## Felis catus SF1 Splicing factor 1

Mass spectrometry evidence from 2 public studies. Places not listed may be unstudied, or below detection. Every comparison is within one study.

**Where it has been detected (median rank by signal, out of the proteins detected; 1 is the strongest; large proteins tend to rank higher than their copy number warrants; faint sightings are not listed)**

- renal medulla [rank 1100 of 2400 (1 study)]
- renal cortex [rank 1200 of 2600 (1 study)]
- oocytes [rank 1500 of 3200 (1 study)]